BT_0164, Putative outer membrane protein, alpha-2-macroglobulin-like protein in Bacteroides thetaiotaomicron [Q8ABE6]

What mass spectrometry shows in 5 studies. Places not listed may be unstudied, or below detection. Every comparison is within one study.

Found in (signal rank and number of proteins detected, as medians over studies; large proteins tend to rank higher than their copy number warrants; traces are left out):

- cultured cells (Bacteroides thetaiotaomicron with Agathobacter rectalis) | rank 680 of 2000 (1 study)
- cultured cells | rank 690 of 1900 (4 studies, 250 to 950)

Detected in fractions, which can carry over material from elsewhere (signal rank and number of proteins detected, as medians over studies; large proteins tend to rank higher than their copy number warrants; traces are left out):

- cultured cells, membranes | rank 420 of 3200 (1 study)